**lam-1 LAMinin related. See also lmb, Caenorhabditis elegans [O44565]**

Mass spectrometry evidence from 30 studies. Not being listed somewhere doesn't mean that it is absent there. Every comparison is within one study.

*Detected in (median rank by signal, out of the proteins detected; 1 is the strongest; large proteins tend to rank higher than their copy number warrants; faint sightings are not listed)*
- young adult  #350 of 3000 (4 studies, 150 to 470)
- whole organism  #540 of 3800 (7 studies, 300 to 1100)
- whole animal  #640 of 4700 (4 studies, 390 to 1000)
- gonad  #510 of 2500 (1 study)
- whole body  #960 of 4700 (7 studies, 520 to 1200)
- whole worm  #550 of 1400 (1 study)
- embryo  #670 of 1900 (1 study)
- L4 larva  #690 of 1700 (1 study)
- intestine  #890 of 2100 (1 study)
- adult worm  #1000 of 2100 (1 study)
- larva  #1500 of 3300 (1 study)
- dauer larva  #1400 of 3100 (1 study)

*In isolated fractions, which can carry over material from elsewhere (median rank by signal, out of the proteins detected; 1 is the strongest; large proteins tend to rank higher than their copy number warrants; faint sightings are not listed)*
- whole animal, insoluble fraction  #660 of 3900 (1 study)
- whole animal, polysomes  #680 of 2900 (1 study)

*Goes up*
- day 6 vs day 0, wild type — insoluble protein aggregates from Caenorhabditis elegans — 2.3-fold (n=3)

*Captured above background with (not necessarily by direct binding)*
- anti-Lys48-linked polyubiquitin IP vs anti-FLAG control IP — immunoprecipitates from wild-type Caenorhabditis elegans at day 5 of adulthood — 6.7-fold (n=3)
- GS::RPM-1 (wild-type or ligase-dead) pull-down vs GS::GFP pull-down — mixed-stage Caenorhabditis elegans whole-animal lysates, GS-tag affinity purifications — 3.6-fold (n=6)
- ENDU-2::EGFP pull-down vs control pull-down — anti-GFP immunoprecipitates from Caenorhabditis elegans animals — 220-fold (n=2)

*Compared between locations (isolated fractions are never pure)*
- gonad vs intestine, single-worm tissue — Caenorhabditis elegans — 1.8-fold higher (n=6)